# Ildr1, Immunoglobulin-like domain-containing receptor 1, Mus musculus

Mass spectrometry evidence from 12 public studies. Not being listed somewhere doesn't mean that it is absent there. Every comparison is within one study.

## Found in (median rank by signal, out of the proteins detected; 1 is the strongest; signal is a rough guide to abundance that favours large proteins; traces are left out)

* intestinal crypts: #1600 of 4100 (1 study)
* intestinal epithelial cells: #2600 of 7300 (1 study)
* colon epithelial cells: #3200 of 7300 (2 studies, 2800 to 3700)
* colon epithelium (Mus musculus with Citrobacter rodentium): #3000 of 6300 (1 study)
* large intestine: #3500 of 7300 (1 study)
* colon: #5300 of 9400 (2 studies, 5100 to 5500)
* pancreatic islets: #5500 of 8500 (2 studies, 5200 to 5800)

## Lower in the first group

* 48 h of epiblast-like cell induction vs untreated, in mouse embryonic stem cells (E14TG2a) differentiated towards epiblast-like cells: quantified only in 0 min (n=4)
* 72 h of epiblast-like cell induction vs untreated, in mouse embryonic stem cells (E14TG2a) differentiated towards epiblast-like cells: quantified only in 0 min (n=4)

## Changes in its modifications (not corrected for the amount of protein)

* S490 phosphorylation (Q8CBR1): norepinephrine (30 min) vs untreated, in isolated pancreatic islets of mice: 1.4-fold higher (n=3)
* S492 phosphorylation (Q8CBR1): norepinephrine (30 min) vs untreated, in isolated pancreatic islets of mice: 1.6-fold higher (n=3)